Pleurotus ostreatus PLEOSDRAFT_1087818 (60S ribosomal protein L7) [A0A067PC30]

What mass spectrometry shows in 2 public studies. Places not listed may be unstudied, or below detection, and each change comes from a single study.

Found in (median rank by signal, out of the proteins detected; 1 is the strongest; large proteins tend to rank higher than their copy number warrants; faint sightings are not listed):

* cultured cells [#100 of 3500 (2 studies, 95 to 100)]

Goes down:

* xylose only vs glucose only as carbon source, in Pleurotus ostreatus mycelium grown in submerged culture: 1.8× (n=2)
* 30% glucose/70% xylose vs glucose only as carbon source, in Pleurotus ostreatus mycelium grown in submerged culture: 1.9× (n=2)